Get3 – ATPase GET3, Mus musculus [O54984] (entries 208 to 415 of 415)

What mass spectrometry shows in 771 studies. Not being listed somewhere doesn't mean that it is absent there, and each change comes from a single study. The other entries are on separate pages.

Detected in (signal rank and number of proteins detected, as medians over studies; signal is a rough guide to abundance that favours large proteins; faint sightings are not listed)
- monocytic MDSCs | rank 890 of 1900 (1 study)
- skeletal muscle | rank 1200 of 3500 (12 studies, middle half 940 to 1300)
- gastrocnemius muscle | rank 1200 of 3100 (6 studies, 660 to 1200)
- heart | rank 1300 of 4000 (28 studies, middle half 1100 to 1600)
- kidney medullary cells | rank 1400 of 4200 (1 study)
- tibialis anterior muscle | rank 1000 of 2400 (2 studies, 880 to 1200)
- lineage-negative bone marrow cells | rank 1300 of 4000 (1 study)
- thalamus | rank 1500 of 5200 (2 studies, 1000 to 2000)
- leukemia stem cells | rank 1700 of 6100 (2 studies, 1300 to 2100)
- bone marrow-derived dendritic cells | rank 1100 of 2900 (2 studies, 1100 to 1200)
- cornea | rank 720 of 1100 (1 study)
- pulmonary artery smooth muscle cells | rank 1000 of 2200 (1 study)
- circle of Willis | rank 1400 of 4000 (1 study)
- gastric epithelial cells | rank 1400 of 4400 (1 study)
- lung tumor-derived cells | rank 920 of 1800 (1 study)
- hippocampal slice culture | rank 920 of 1800 (1 study)
- Hoxb8 progenitor cells | rank 1500 of 4800 (1 study)
- MPC3 cells | rank 1100 of 2500 (1 study)
- renal proximal tubule cells | rank 1000 of 2000 (1 study)
- intestinal organoids | rank 1500 of 4600 (3 studies, 1300 to 1800)
- liver endothelial cells | rank 1400 of 4100 (1 study)
- blood plasma | rank 730 of 1100 (3 studies, 220 to 1200)
- medial prefrontal cortex | rank 1100 of 2400 (1 study)
- CT26 cells | rank 1000 of 2100 (1 study)
- Purkinje cells | rank 1200 of 2600 (1 study)
- dentate gyrus granule cell layer | rank 1400 of 3700 (1 study)
- bone marrow monocytes | rank 1500 of 4100 (1 study)
- liver | rank 1600 of 5100 (76 studies, middle half 1300 to 2000)
- AML12 cells | rank 1500 of 4100 (3 studies, 830 to 1500)
- right atrium | rank 1700 of 5500 (2 studies)
- Th17 cells | rank 1300 of 3100 (1 study)
- T cells | rank 1800 of 6100 (3 studies, 1400 to 1800)
- intestine | rank 1800 of 6000 (4 studies, 1700 to 2800)
- kidney cortex | rank 940 of 1700 (1 study)
- CD4+ T cells | rank 1800 of 6100 (9 studies, middle half 1400 to 2300)
- peripheral nerve | rank 1300 of 2900 (1 study)
- pre-B cells | rank 1300 of 3000 (2 studies, 910 to 1700)
- marginal zone B cells | rank 1700 of 4900 (1 study)
- triceps brachii muscle | rank 1100 of 2000 (1 study)
- splenic marginal zone B cells | rank 1700 of 4900 (1 study)
- cecum | rank 1500 of 4200 (1 study)
- left atrium | rank 1700 of 5300 (2 studies)
- γδT17 cells | rank 1900 of 6100 (1 study)
- heart infarct border zone | rank 1300 of 2900 (1 study)
- natural killer cells | rank 1600 of 4600 (2 studies, 1300 to 2000)
- skin | rank 1200 of 2600 (4 studies, 1200 to 1500)
- intestinal epithelial cells | rank 2100 of 7300 (1 study)
- lymph node fibroblastic reticular cells | rank 1300 of 2800 (1 study)
- ventral mesencephalon | rank 940 of 1500 (1 study)
- LLC cells | rank 1800 of 5500 (1 study)
- ear dermis | rank 1100 of 2000 (1 study)
- bone marrow-derived dendritic cells (Mus musculus with Murine coronavirus) | rank 1300 of 2600 (1 study)
- mesangial cells | rank 1500 of 3500 (1 study)
- caudate putamen | rank 970 of 1500 (1 study)
- small intestine epithelium | rank 1600 of 4200 (2 studies, 1500 to 1700)
- colon | rank 1600 of 3900 (9 studies, middle half 1500 to 1700)
- synovial fluid | rank 1100 of 2000 (1 study)
- forepaw | rank 1500 of 3500 (1 study)
- submandibular gland | rank 1600 of 3900 (1 study)
- RAW264.7 cells (Mus musculus with Streptococcus suis) | rank 1400 of 2800 (1 study)
- sperm | rank 1700 of 4200 (3 studies, 1700 to 2300)
- Pfa1 embryonic fibroblasts | rank 1100 of 1900 (1 study)
- ventral tegmental area | rank 1500 of 3200 (1 study)
- NSC-34 cells | rank 2100 of 6300 (1 study)
- small intestine | rank 2000 of 6000 (2 studies, 1600 to 2500)
- back skin dermis | rank 1100 of 1900 (1 study)
- medial forebrain bundle | rank 1000 of 1500 (1 study)
- glomerular endothelial cells | rank 1700 of 4000 (1 study)
- heart left ventricle | rank 1700 of 4200 (5 studies, 980 to 2100)
- aortic arch | rank 1200 of 1900 (2 studies, 1000 to 1300)
- motor cortex | rank 1200 of 2100 (1 study)
- preCFU-E bone marrow progenitors | rank 1800 of 4400 (1 study)
- ML-1 cells | rank 2300 of 7000 (1 study)
- superior mesenteric artery | rank 1300 of 2400 (1 study)
- Paneth cells | rank 1800 of 4600 (1 study)
- lung neutrophils | rank 1700 of 4000 (2 studies, 1400 to 2000)
- muscle satellite cells | rank 1400 of 2700 (1 study)
- diaphragm | rank 2100 of 6100 (1 study)
- alveolar type 2 cells | rank 1700 of 3700 (1 study)
- tail tendon | rank 1300 of 2300 (1 study)
- peritoneal mast cells | rank 1900 of 4700 (1 study)
- saliva | rank 1500 of 2700 (1 study)
- skin fibroblasts | rank 2000 of 5400 (1 study)
- T-cell blasts | rank 1800 of 4100 (1 study)
- liver sinusoidal endothelial cells | rank 2300 of 6500 (1 study)
- B cells | rank 2200 of 6000 (3 studies, 1600 to 2600)
- sublingual gland | rank 1800 of 3900 (1 study)
- blood basophils | rank 1800 of 3700 (1 study)
- preMegE bone marrow progenitors | rank 1900 of 4200 (1 study)
- Paneth cells (Mus musculus with Salmonella enterica) | rank 2000 of 4600 (1 study)
- colon epithelial cells | rank 2000 of 4700 (5 studies, 700 to 2800)
- muscle | rank 1800 of 3500 (1 study)
- back skin | rank 1800 of 3600 (1 study)
- peritoneal exudate cells | rank 2100 of 4700 (1 study)
- colon epithelium (Mus musculus with Citrobacter rodentium) | rank 2400 of 6300 (1 study)
- hepatocytes | rank 1900 of 3900 (5 studies, 800 to 2400)
- naive CD8+ T cells | rank 2100 of 4700 (2 studies, 1800 to 2500)
- naive CD4+ T cells | rank 2000 of 3800 (2 studies, 1700 to 2200)
- Hoxb8-FL cells | rank 1600 of 2600 (1 study)
- cerebrospinal fluid | rank 1700 of 2800 (1 study)
- lymph node T cells | rank 2800 of 7000 (1 study)
- prostate | rank 1900 of 3100 (2 studies, 1700 to 2000)
- Th2 cells | rank 2900 of 7200 (2 studies, 2300 to 3500)
- activated CD4+ T cells | rank 2400 of 4600 (2 studies, 1700 to 3100)
- N9 microglia | rank 2800 of 6300 (1 study)
- fetal liver HSPCs | rank 2300 of 3800 (1 study)
- colon (Mus musculus with Citrobacter rodentium) | rank 2700 of 4700 (1 study)
- cortical astrocytes | rank 3200 of 6500 (1 study)
- KPK cells | rank 2400 of 3700 (1 study)
- KP-1 cells | rank 2500 of 3600 (1 study)

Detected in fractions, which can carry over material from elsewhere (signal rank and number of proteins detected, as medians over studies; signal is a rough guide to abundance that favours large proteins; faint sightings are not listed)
- C2C12 cells, cytoplasm | rank 470 of 6900 (1 study)
- kidney, nuclear extract | rank 560 of 7200 (1 study)
- stem cells, chromatin | rank 440 of 4300 (1 study)
- small intestinal epithelial cells, cytosol | rank 480 of 4900 (1 study)
- GT1-7 cells, mitochondria | rank 420 of 3400 (1 study)
- brain and spinal cord, myelin | rank 530 of 4400 (1 study)
- mesothelial cells, membranes | rank 630 of 6000 (1 study)
- cortical neurons, membranes | rank 380 of 1900 (1 study)
- mesothelial cells, cytosol | rank 580 of 4200 (1 study)
- MH-S cells, extracellular vesicles | rank 610 of 4300 (1 study)
- embryonic stem cells, cytosol | rank 540 of 3300 (1 study)
- cortical neuron neurites, neurites | rank 650 of 4500 (1 study)
- heart left ventricle, soluble fraction | rank 720 of 5500 (1 study)
- bone marrow, cytoplasm | rank 840 of 7300 (1 study)
- gastrocnemius muscle, soluble fraction | rank 650 of 4300 (1 study)
- lung, nuclear extract | rank 860 of 7400 (1 study)
- cerebral cortex, cytosol | rank 920 of 8200 (1 study)
- hippocampus, cytosol | rank 900 of 7800 (1 study)
- cortical neuron soma, soma | rank 800 of 5800 (1 study)
- hepatic stellate cells, cytosol | rank 590 of 3100 (1 study)
- brain microvessels, microvascular fragments | rank 1000 of 9100 (1 study)
- retina outer nuclear layer, outer nuclear layer | rank 660 of 3200 (1 study)
- embryonic stem cells, chromatin | rank 920 of 6100 (2 studies, 690 to 1100)
- brain, nucleus | rank 660 of 3100 (1 study)
- adipocytes, extracellular vesicles | rank 500 of 1800 (1 study)
- hepatic stellate cells, membranes | rank 770 of 3900 (1 study)
- striatum, synaptosomes | rank 1100 of 7800 (1 study)
- hippocampus, synaptosomes | rank 1000 of 6600 (2 studies, 890 to 1200)
- gonadal white adipocytes, culture medium | rank 1100 of 6900 (1 study)
- retina photoreceptor segments, photoreceptor segments | rank 720 of 3000 (1 study)
- GT1-7 cells, light organelle pellet | rank 790 of 3500 (1 study)
- cerebral cortex, synaptosomes | rank 1200 of 8100 (1 study)
- bone marrow neutrophils, neutrophil extracellular traps | rank 940 of 4600 (1 study)
- frontal cortex, synaptosomes | rank 810 of 3000 (1 study)
- J774 macrophages, light membranes | rank 820 of 3100 (1 study)
- small intestinal epithelial cells, membranes | rank 1200 of 6400 (1 study)
- embryonic fibroblasts, membranes | rank 930 of 3700 (1 study)
- liver, nuclear extract | rank 1200 of 6500 (1 study)
- bone marrow neutrophils, neutrophil extracellular traps (Mus musculus with SFTS virus) | rank 1000 of 4200 (1 study)
- retina, membranes | rank 1000 of 4200 (1 study)
- C2C12 cells, nucleus | rank 1200 of 5800 (1 study)
- E0771 LM2 cells, plasma membrane | rank 920 of 3300 (1 study)
- brain, extracellular vesicles | rank 1000 of 3700 (1 study)
- cancer-associated fibroblasts, culture medium | rank 980 of 3400 (1 study)
- cerebral cortex, synaptoneurosomes | rank 1600 of 8600 (1 study)
- inferior colliculus, synaptosome-enriched P2 fraction | rank 1200 of 4700 (1 study)
- embryonic stem cells, nucleus | rank 1300 of 5400 (2 studies, 790 to 1900)
- heart, membranes | rank 1400 of 4900 (1 study)
- pluripotent stem cells, chromatin | rank 1500 of 5600 (1 study)
- bone marrow, membranes | rank 2000 of 8500 (1 study)
- liver, cytoplasm | rank 1900 of 6600 (1 study)

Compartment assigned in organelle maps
- cytosol | E14TG2a cells, RAW264.7 cells
- endoplasmic reticulum | cortical neurons, primary neurons

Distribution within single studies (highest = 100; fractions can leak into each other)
- germinal vesicle oocytes 100, 2-cell embryo 98, metaphase II oocytes 90, 4-cell embryo 88, down to blastocyst 39
- lung 100, thymus 72, spleen 54, kidney 42
- 4-cell embryo 100, MII oocytes 93, late 2-cell embryo 91, morula 87, down to blastocyst 38
- BV-2 cells 100, cultured microglia 71, microglia 31
- brain 100, gonadal adipose tissue 79, kidney 77, lung 66, down to small intestine 40
- fractions of 4T1 cells: large extracellular vesicles 100, 2800 g pellet 97, small extracellular vesicles 89, blebbisomes 73, down to motile vesicles 19

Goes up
- Igf2 GGCT motif deletion vs wild type [C2C12 mouse myoblast cell lysates]: 3.3x
- hepatocyte-specific HyD-LIR-Venus expression (Alb-Cre) vs HyD-LIR flox/flox control without Cre [livers of 5-week-old HyD-LIR flox/flox mice]: 1.8x
- hepatocyte Tsc1 knockout with RagA GTP vs wild type [livers of adult female mice after 24 h fasting]: 1.3x (n=4)
- hepatocyte-specific Atg7 knockout vs control [cytoplasmic fraction of livers from 3-month-old C57BL/6 mice]: 2.4x
- hepatocyte Atg7 knockout with p62 S351A vs control [cytoplasmic fraction of livers from 3-month-old C57BL/6 mice]: 1.7x
- hepatocyte Atg7 knockout with p62 T352A vs control [cytoplasmic fraction of livers from 3-month-old C57BL/6 mice]: 1.6x
- Mettl9 knockout vs wild type [neural stem cells differentiated in culture from mouse E14 embryonic stem cells]: 1.8x (n=3)
- valinomycin vs vehicle [mouse NIH-3T3 fibroblasts]: 2x (n=3)
- postnatal day 15 vs day 10 [oocytes isolated from mouse ovaries]: 1.7x (n=6)
- DMXAA (4 h) vs DMSO [serum-free conditioned medium of mouse RAW264.7 macrophage cells]: 1.8x (n=3)

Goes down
- anti-CD40 + IL-4 (40 h) vs naive [B cells purified from lymph nodes of adult C57BL/6 mice]: 1.7x (n=3)
- blastocyst vs full-grown oocyte [blastocysts from C57BL/6J female x PWK/PhJ male mice, cultured in vitro from 8-cell embryos vs full-grown oocytes of C57BL/6J female mice]: 2.4x (n=2)
- DSS colitis day 80 vs healthy [decellularized extracellular matrix of colon from mice]: 2.4x (n=5)
- wild-type C. rodentium-attached cells (6 dpi) vs uninfected [EpCAM+ colonic epithelial cells sorted from distal colon of C57BL/6 mice]: 1.3x (n=3)
- serum/LIF steady state vs 2iL ground state [mouse E14Tg2a embryonic stem cells]: 1.9x (n=3)
- 8F mini-oocytes (day 21) vs in vivo fully grown oocytes [oocyte-like cells (mini-oocytes) induced in culture from mouse embryonic stem cells vs fully grown oocytes collected from ovaries of mice]: 1.7x (n=3)
- LPS (24 h) vs untreated [mouse RAW 264.7 macrophage cells]: 5.3x (n=3)
- zygotene vs leptotene spermatocytes [sorted male germ cells from mouse testis]: 1.6x (n=3)

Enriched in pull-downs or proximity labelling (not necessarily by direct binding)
- anti-EZH2 pull-down vs IgG control [immunoprecipitates from the cytoplasmic fraction of mouse B16 melanoma cells]: quantified only in EZH2 IP (n=3)
- CD5-OST pull-down vs wild-type control pull-down, anti-CD3 and anti-CD4 stimulation for 30 s [Strep-Tactin pull-downs from short-term expanded primary CD4+ T cells of mice]: 2.2x (n=3)
- 10 µM sterculic acid vs vehicle, no LPS [streptavidin pull-downs of biotin-tetrazine clicked proteins from mouse DC2.4 dendritic cells]: 2.1x (n=3)
- 10 µM sterculic acid vs vehicle, both after 100 ng/mL LPS for 24 h [streptavidin pull-downs of biotin-tetrazine clicked proteins from mouse DC2.4 dendritic cells]: 2.3x (n=3)
- PROX1 pull-down vs IgG control [chromatin immunoprecipitates from formaldehyde-crosslinked liver of C57BL/6N mice]: quantified only in PROX1 (n=4)
- BMAL1 pull-down vs IgG control, ZT7 [chromatin immunoprecipitates from formaldehyde-crosslinked lung of C57BL/6N mice]: quantified only in BMAL1 ZT7 (n=3)

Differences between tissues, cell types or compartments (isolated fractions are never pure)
- MoVes vs small EVs [extracellular vesicles from mouse 4T1 breast cancer cells]: 4.1x lower (n=3)
- MoVes vs large EVs [extracellular vesicles from mouse 4T1 breast cancer cells]: 5.9x lower (n=3)
- pericentric heterochromatin vs whole nuclei, brain [Mus musculus brain]: 40x lower (n=3)
- brain capillary fraction vs whole brain lysate [Mus musculus]: 1.9x lower (n=4)
- isolated brain endothelial cells vs full brain tissue [Mus musculus]: 1.5x lower (n=4)
- kidney vs liver, ZT4 [Mus musculus nuclear extract]: 2.7x higher (n=3)
- kidney vs liver, ZT7 [Mus musculus nuclear extract]: 2.3x higher (n=3)
- kidney vs liver, ZT10 [Mus musculus nuclear extract]: 1.9x higher (n=3)
- left atrium vs left ventricle [heart tissue of mice]: 1.7x higher (n=3)
- liver vs brain [Mus musculus]: 1.4x lower (n=2)
- liver vs brain [Mus musculus]: 1.7x lower (n=2)
- lung vs kidney [Mus musculus]: 2x higher (n=3)
- lung vs liver [Mus musculus membranes]: 4.6x higher (n=3)
- exosomes vs parental cell lysate [Mus musculus T-cell blasts]: 17x lower (n=3)
- TIS vs parental cell lysate [Mus musculus T-cell blasts]: 7.1x lower (n=3)